# DG 18:0_20:5

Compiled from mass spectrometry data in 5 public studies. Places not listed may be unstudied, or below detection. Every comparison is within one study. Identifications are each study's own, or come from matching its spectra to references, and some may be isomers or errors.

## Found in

- skeletal muscle (Danio rerio)	1 study
- whole body (Haemonchus contortus)	1 study
- U2OS cells (Homo sapiens)	1 study
- adrenal gland (Mus musculus)	1 study
- brain (Mus musculus)	1 study
- brown adipose tissue (Mus musculus)	1 study
- eye (Mus musculus)	1 study
- kidney (Mus musculus)	1 study
- liver (Mus musculus)	1 study
- small intestine (Mus musculus)	1 study
- mPDAC1 cells (Mus musculus)	1 study
- pancreatic cancer cells (Mus musculus)	1 study

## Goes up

- brain of 8-10 week old male C57BL/6J mice; Fads2 knockout vs wild type: 4.1-fold (n=3)
- brown adipose tissue of 8-10 week old male C57BL/6J mice; Fads2 knockout vs wild type: 2.3-fold (n=3)
- eye of 8-10 week old male C57BL/6J mice; Fads2 knockout vs wild type: 4.3-fold (n=3)
- liver of 8-10 week old male C57BL/6J mice; Fads2 knockout vs wild type: 3.9-fold (n=3)
- mouse mPDAC1 pancreatic cancer cells cultured in TIFM (tumor interstitial fluid medium); tung oil-BSA vs fatty acid-free BSA, cells in TIFM: 2.2-fold (n=3)

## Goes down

- KrasG12D; Trp53-null mouse pancreatic ductal adenocarcinoma cells (mPDAC1) cultured in TIFM supplemented with 1.149 mM arginine vs KrasG12D; Trp53-null mouse pancreatic ductal adenocarcinoma cells (mPDAC1) cultured in TIFM; arginine supplementation (1.149 mM) vs none, in TIFM with lipid-replete serum: 2-fold (n=3)
- human U2OS osteosarcoma cells expressing Dmr-PERK; dimerizer (8 h) vs untreated: 1.7-fold (n=3)
- human U2OS osteosarcoma cells expressing Dmr-PERK; dimerizer (24 h) vs untreated: 2.1-fold (n=3)